lprA Lipoprotein LprA, Mycobacterium tuberculosis

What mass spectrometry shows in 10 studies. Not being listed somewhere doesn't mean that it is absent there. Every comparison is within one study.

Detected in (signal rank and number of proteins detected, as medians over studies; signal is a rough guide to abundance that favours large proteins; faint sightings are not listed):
- cultured cells	no. 330 of 2100 (9 studies, middle half 110 to 490)

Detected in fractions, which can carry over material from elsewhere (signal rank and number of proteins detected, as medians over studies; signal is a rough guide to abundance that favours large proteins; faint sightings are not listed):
- cultured cells, culture medium	no. 65 of 730 (1 study)

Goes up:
- acid stress pH 4.5 vs pH 6.5 — culture filtrate of Mycobacterium tuberculosis clinical isolate S169 cultures — 3.4× (n=3)